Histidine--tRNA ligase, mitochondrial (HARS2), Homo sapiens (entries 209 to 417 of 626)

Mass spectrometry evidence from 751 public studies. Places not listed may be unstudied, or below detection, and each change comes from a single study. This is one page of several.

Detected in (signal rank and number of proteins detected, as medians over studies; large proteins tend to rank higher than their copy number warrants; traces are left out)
• bladder cancer cell lines — #2300 of 4900 (1 study)
• 22Rv1 cells — #2400 of 5600 (6 studies, 1800 to 3200)
• HSMM-C3 cells — #2100 of 4100 (1 study)
• cortical organoids — #2300 of 4900 (2 studies, 1400 to 3100)
• PEO1 cells — #2600 of 6300 (1 study)
• AML blasts — #2500 of 5800 (2 studies, 1500 to 3500)
• mature monocyte-derived dendritic cells (Homo sapiens with human herpesvirus 2) — #2000 of 3800 (1 study)
• kidney tubular epithelial cells — #3200 of 9200 (1 study)
• coronary artery smooth muscle cells — #2100 of 4000 (1 study)
• HEK293T cells — #2800 of 7000 (21 studies, middle half 2500 to 3400)
• endometrium — #2100 of 4000 (1 study)
• T-ALL cells — #2900 of 7500 (1 study)
• RKO cells — #2800 of 7000 (5 studies, 2300 to 4100)
• liver endothelial cells — #3100 of 8400 (1 study)
• perirhinal cortex — #2300 of 4900 (1 study)
• A549-ACE2 cells (Homo sapiens with Severe acute respiratory syndrome coronavirus 2) — #2600 of 6000 (2 studies, 1800 to 3300)
• intestinal organoid monolayers (Homo sapiens with microbial community) — #2700 of 6300 (1 study)
• dentate gyrus — #2300 of 4900 (1 study)
• AMO-1 cells — #2100 of 3900 (2 studies, 1700 to 2500)
• metastatic pancreatic ductal adenocarcinoma tumor — #2800 of 7000 (1 study)
• U937 cells — #2800 of 6800 (2 studies)
• A549-ACE2 cells — #2600 of 6000 (2 studies, 1800 to 3400)
• synovial membrane — #2800 of 7000 (1 study)
• A549 cells (Homo sapiens with Influenza A virus) — #2900 of 7100 (4 studies, 1400 to 3100)
• liver metastasis — #2900 of 7000 (1 study)
• HL-60 cells — #2600 of 5700 (3 studies, 1400 to 2900)
• brain endothelial cells — #3200 of 8500 (1 study)
• Hs 766T cells — #1800 of 2700 (1 study)
• cardiac endothelial cells — #3200 of 8400 (1 study)
• HT-1080 cells — #2400 of 5000 (5 studies, 2000 to 2900)
• memory T cells — #2600 of 5500 (1 study)
• SW480 cells — #2900 of 6900 (7 studies, 540 to 3800)
• pancreatic islets — #2600 of 5800 (2 studies, 2100 to 3200)
• kidney endothelial cells — #3200 of 8500 (1 study)
• retina — #2200 of 4100 (2 studies, 1400 to 3000)
• Panc-1 cells — #2800 of 6600 (5 studies, 2100 to 3100)
• OECM-1 cells — #2800 of 6700 (1 study)
• aortic endothelial cells — #3200 of 8600 (1 study)
• granulosa cells — #2400 of 4600 (1 study)
• JJN-3 cells — #3200 of 8400 (1 study)
• midbrain organoids — #2800 of 6300 (1 study)
• THP-1 macrophages (Homo sapiens with Vaccinia virus) — #3000 of 7200 (1 study)
• pancreatic neuroendocrine neoplasm — #2900 of 7000 (1 study)
• A549 cells (Homo sapiens with Severe acute respiratory syndrome coronavirus 2) — #2700 of 6000 (2 studies, 2400 to 3000)
• Hs 578T cells — #2600 of 5600 (2 studies, 2200 to 3000)
• SK-N-SH cells — #2000 of 3300 (1 study)
• U1 cells (Homo sapiens with Human immunodeficiency virus 1) — #2800 of 6400 (1 study)
• U2OS cells — #2900 of 6700 (11 studies, middle half 2700 to 3200)
• paraganglioma — #2100 of 3500 (1 study)
• monocyte-derived macrophages — #2700 of 5800 (4 studies, 870 to 4000)
• Capan-2 cells — #2500 of 4900 (1 study)
• keratinocytes — #2000 of 3300 (1 study)
• PLB-985 cells — #2700 of 5900 (1 study)
• KM12 cells — #2600 of 5500 (2 studies, 2500 to 2700)
• iPSC-derived microglia — #2900 of 6700 (2 studies, 2900 to 3000)
• bone marrow mesenchymal stem cells — #2600 of 5500 (2 studies, 1200 to 4100)
• HPNE cells — #2500 of 4900 (1 study)
• OV81.2 cells — #3000 of 7200 (1 study)
• MIA PaCa-2 cells — #2800 of 6100 (9 studies, middle half 2500 to 3100)
• RH36 cells — #2300 of 4300 (1 study)
• lung tumor — #2900 of 6800 (2 studies, 2300 to 3600)
• neural progenitor cells — #3100 of 7500 (2 studies, 2400 to 3800)
• ES-2 cells — #2500 of 4800 (1 study)
• glioblastoma cells — #3300 of 8700 (2 studies, 2800 to 3900)
• soleus muscle — #2100 of 3600 (1 study)
• 293T cells — #3100 of 7600 (1 study)
• stem cell-derived cardiomyocyte aggregates — #2300 of 4000 (1 study)
• HEK293 cells — #3000 of 7000 (33 studies, middle half 2300 to 3600)
• CD4+CCR6+ T cells — #2600 of 5000 (1 study)
• low-grade serous ovarian carcinoma cell lines — #2700 of 5500 (1 study)
• NCI-H2030 cells — #2700 of 5600 (2 studies, 2600 to 2900)
• Caki-2 cells — #2100 of 3300 (1 study)
• HUVEC-CS cells — #2800 of 5900 (1 study)
• 293T cells (Homo sapiens with Severe acute respiratory syndrome coronavirus 2) — #3200 of 7600 (1 study)
• colorectal cancer organoids — #2900 of 6300 (2 studies, 2600 to 3200)
• cancer-associated fibroblasts — #3000 of 6700 (2 studies, 2400 to 3600)
• HepG2 cells — #3100 of 7000 (16 studies, middle half 2200 to 3400)
• Ewing sarcoma cells — #3100 of 7300 (1 study)
• monocyte-derived mature dendritic cells (Homo sapiens with Human alphaherpesvirus 2) — #2300 of 3900 (1 study)
• colorectal adenoma — #2700 of 5200 (2 studies, 2600 to 2700)
• HEK293T cells (Homo sapiens with Severe acute respiratory syndrome coronavirus 2) — #2700 of 5200 (1 study)
• UPMD2 cells — #2100 of 3200 (1 study)
• colon cancer cells — #2900 of 6100 (1 study)
• substantia nigra — #2600 of 5000 (2 studies, 2100 to 3100)
• gastric cancer cell lines — #3200 of 7500 (1 study)
• HFFF-TERT fibroblasts (Homo sapiens with human cytomegalovirus) — #2800 of 5800 (1 study)
• KYSE-270 cells — #3400 of 8300 (1 study)
• HaCaT cells — #3400 of 8400 (3 studies, 3100 to 4800)
• brainstem organoids — #2000 of 3000 (1 study)
• pancreatic cancer cell lines — #2200 of 3500 (1 study)
• THP-1 macrophages — #2600 of 4900 (7 studies, 1600 to 3400)
• induced pluripotent stem cells — #3300 of 7800 (12 studies, middle half 2000 to 3700)
• HPAF-II cells — #2600 of 4900 (1 study)
• Jurkat cells — #3200 of 7100 (10 studies, middle half 2800 to 3300)
• mature monocyte-derived dendritic cells — #2300 of 3800 (1 study)
• IGROV1 cells — #2700 of 5200 (1 study)
• neural stem cells — #3400 of 8400 (2 studies, 2700 to 4100)
• Flp-In 293 cells — #3300 of 7700 (1 study)
• 451Lu cells — #2400 of 4000 (1 study)
• fibroblasts (Homo sapiens with Human betaherpesvirus 5) — #3100 of 6900 (1 study)
• ME-1 cells — #2900 of 5800 (1 study)
• limbal epithelial stem cells — #2400 of 4100 (1 study)
• medulloblastoma — #3300 of 7700 (2 studies, 2700 to 3900)
• naive T cells — #2800 of 5400 (1 study)
• LX-2 cells — #3300 of 7300 (2 studies, 3200 to 3300)
• intestinal epithelial cell monolayers — #2800 of 5500 (1 study)
• entorhinal cortex — #2600 of 4800 (1 study)
• fibroblasts (Homo sapiens with human cytomegalovirus) — #3100 of 6600 (1 study)
• SKM-1 cells — #3000 of 6000 (1 study)
• AC16 cells — #3100 of 6500 (2 studies, 2800 to 3400)
• MV4-11 cells — #3200 of 7000 (4 studies, 3000 to 3500)
• RS4;11 cells — #2900 of 5800 (1 study)
• EBC-1 cells — #3200 of 7100 (1 study)
• subcutaneous adipose tissue — #2400 of 3900 (1 study)
• SNU-387 cells — #3100 of 6300 (2 studies, 3000 to 3200)
• cerebral cortex — #3000 of 6100 (2 studies, 2200 to 3900)
• HUVEC — #3400 of 7500 (4 studies, 2700 to 3800)
• pelvis — #2900 of 5400 (1 study)
• SW620 cells — #3200 of 6800 (3 studies, 2800 to 3300)
• BT40 cells — #2600 of 4600 (1 study)
• liver spheroids — #3000 of 5900 (1 study)
• placenta barrier model — #3300 of 7000 (1 study)
• hippocampus — #2800 of 5000 (2 studies, 2600 to 2900)
• kidney cortex — #3100 of 6200 (1 study)
• AGS cells — #2800 of 5300 (3 studies, 2800 to 2900)
• microglia — #3300 of 7200 (1 study)
• enteroids — #3100 of 6300 (1 study)
• MOLT-4 cells — #2900 of 5600 (2 studies, 2700 to 3200)
• iPSC-derived astrocytes — #3300 of 6800 (4 studies, 1800 to 4200)
• LM3 cells — #2900 of 5300 (1 study)
• A2780 cells — #3100 of 6100 (4 studies, 860 to 4500)
• exocrine pancreas — #3300 of 6700 (1 study)
• OMM2.3 cells — #2300 of 3300 (1 study)
• CA1 region of hippocampus — #2900 of 5300 (1 study)
• MM.1S cells — #3100 of 5900 (7 studies, 2200 to 4100)
• MEG-01 cells — #3400 of 7300 (2 studies, 2900 to 3900)
• THP-1 cells — #3100 of 6100 (10 studies, middle half 2600 to 3400)
• hepatocytes — #2900 of 5200 (2 studies, 2400 to 3300)
• NB1 cells — #3700 of 8300 (2 studies, 3600 to 3800)
• THP-1 cells (Homo sapiens with Semliki Forest virus) — #2800 of 4900 (1 study)
• mobilized peripheral blood CD34+ cells — #3700 of 8300 (1 study)
• HBEC3-KT cells — #2700 of 4600 (1 study)
• monocyte-derived mature dendritic cells — #2500 of 3900 (1 study)
• dermal fibroblasts — #3100 of 5800 (4 studies, 950 to 3400)
• exocrine pancreas parenchyma — #3100 of 5900 (1 study)
• K562 cells — #3400 of 7100 (13 studies, middle half 2900 to 3500)
• osteosarcoma cells — #3400 of 7100 (1 study)
• BLM cells — #3600 of 7700 (1 study)
• nasal mucosa — #2600 of 4000 (1 study)
• monocyte-derived mature dendritic cells (Homo sapiens with Human alphaherpesvirus 1) — #2600 of 3900 (1 study)
• NCI-H929 cells — #3800 of 8500 (1 study)
• SCaBER cells — #3000 of 5400 (1 study)
• SKOV3-IP1 cells — #3300 of 6300 (1 study)
• A549 cells (Homo sapiens with Influenza B virus) — #3000 of 5300 (1 study)
• MD55A3 cells — #3600 of 7700 (1 study)
• A431 cells — #3700 of 8000 (2 studies, 3200 to 4100)
• RC-K8 cells — #3600 of 7800 (1 study)
• leukemic stem/progenitor cells — #3600 of 7800 (1 study)
• fibroblasts — #3500 of 7000 (4 studies, 2900 to 4800)
• pancreatic tumor — #3700 of 8200 (2 studies, 3200 to 4300)
• HCCLM3 cells — #3200 of 5800 (1 study)
• iPSC-derived myoblasts — #3100 of 5700 (1 study)
• HMy2.C1R cells — #3600 of 7700 (1 study)
• lung — #3900 of 8800 (3 studies, 3400 to 3900)
• NCI-H1975 cells — #3700 of 7900 (1 study)
• urothelial tumoroids — #2600 of 3800 (1 study)
• gingival fibroblasts (Homo sapiens with Human alphaherpesvirus 1) — #3000 of 5200 (1 study)
• MDA-MB-415 cells — #2700 of 4000 (1 study)
• iPSC-derived midbrain dopaminergic neurons — #3500 of 6800 (2 studies, 3300 to 3600)
• SCC13 cells — #2800 of 4400 (1 study)
• mesenchymal stem cells — #3500 of 6900 (2 studies, 2000 to 5000)
• ovarian tumor — #3800 of 8100 (2 studies, 3700 to 3800)
• GP2d cells — #3300 of 6200 (1 study)
• LNCaP AI cells — #3500 of 6700 (1 study)
• RCC4 cells — #3400 of 6300 (1 study)
• temporal cortex — #2800 of 4300 (1 study)
• CD8+ CAR-T cells — #3400 of 6400 (1 study)
• DU145 cells — #3300 of 6000 (1 study)
• pancreatic duct-like organoids — #3000 of 5200 (2 studies, 2800 to 3300)
• lentoid bodies — #4000 of 8700 (1 study)
• PL-21 cells — #3200 of 5700 (1 study)
• pancreas — #3400 of 6200 (1 study)
• transplanted colon organoids — #2900 of 4700 (1 study)
• NBL-S cells — #2700 of 3900 (1 study)
• embryonic stem cells — #3800 of 8100 (4 studies, 3500 to 5000)
• SK-OV-3 cells — #3000 of 4900 (1 study)
• thoracic aorta — #3500 of 6800 (1 study)
• jejunal enterocytes — #3400 of 6200 (1 study)
• peripheral blood leukemia cells — #3200 of 5700 (2 studies, 3100 to 3400)
• urothelial cells (Homo sapiens with BK polyomavirus) — #3700 of 7500 (1 study)
• trophectoderm-like cells — #4000 of 8600 (1 study)
• endothelial colony forming cells — #3900 of 8300 (1 study)
• AsPC-1 cells — #3100 of 5300 (2 studies, 2700 to 3600)
• differentiated neural progenitor cells — #3300 of 5900 (1 study)
• MDA-MB-231 cells — #3500 of 6400 (13 studies, middle half 2600 to 4200)
• bone marrow mesenchymal stromal cells — #3300 of 5800 (1 study)
• acute myeloid leukemia cells — #2900 of 4300 (1 study)
• EOL-1 cells — #3300 of 5900 (1 study)
• KM12L4a cells — #3300 of 5600 (1 study)
• OCI-Ly1 cells — #3900 of 7900 (1 study)
• SIG-M5 cells — #3300 of 5800 (1 study)
• LS174T cells — #3400 of 6000 (1 study)
• medulloblastoma tumor — #4000 of 8300 (1 study)
• MelJuSo cells — #3100 of 5000 (2 studies, 2000 to 4200)
• urothelial cells — #3800 of 7500 (1 study)
• hepatic stellate cells — #3500 of 6400 (1 study)
• Kasumi-1 cells — #3000 of 4500 (3 studies, 2400 to 3100)
• liver sinusoidal endothelial cells — #3600 of 6800 (1 study)
• AML cells — #3400 of 6000 (3 studies, 1300 to 3600)